# hscB – Co-chaperone protein HscB homolog in Pseudomonas aeruginosa

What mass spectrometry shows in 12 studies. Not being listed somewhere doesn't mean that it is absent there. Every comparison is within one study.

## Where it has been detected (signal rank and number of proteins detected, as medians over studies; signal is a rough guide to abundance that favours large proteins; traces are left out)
- cultured cells (Pseudomonas aeruginosa with Pseudomonas phage phiKZ) — no. 1700 of 3300 (1 study)
- cultured cells — no. 1600 of 3100 (8 studies, middle half 1400 to 2200)
- cultured cells (Pseudomonas aeruginosa with Pseudomonas phage WCHPA-P1) — no. 2400 of 3400 (1 study)

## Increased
- Pseudomonas aeruginosa PA14 cells grown in metal-replete chemically defined medium; 10 µM calprotectin vs untreated: 1.8x (n=5)
- Pseudomonas aeruginosa UCBPP-PA14 cells in MOPS minimal medium; nutrient-replete growth vs 48 h nitrogen starvation: 2.9x (n=4)

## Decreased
- Pseudomonas aeruginosa clinical isolate LESB58 grown in cation-adjusted Mueller-Hinton broth; carbenicillin (4 h) vs untreated 4 h control: 1.7x (n=4)
- Pseudomonas aeruginosa UCBPP-PA14 cells in MOPS minimal medium; 24 h carbon starvation (after nitrogen starvation) vs 48 h nitrogen starvation: 2.4x (n=4)
- Pseudomonas aeruginosa PA14 liquid cultures; 3 h vs 1 h of growth: 2.4x (n=4)
- Pseudomonas aeruginosa PA14 liquid cultures; 6 h vs 1 h of growth: 2.5x (n=4)

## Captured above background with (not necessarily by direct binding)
- probe-labelled, biotin-enriched proteins from Pseudomonas aeruginosa PAO1 cells; heme probe IW02 vs DMSO: 5x (n=4)
- probe-labelled, biotin-enriched proteins from Pseudomonas aeruginosa PAO1 cells; heme probe IW28 vs DMSO: 3.9x (n=4)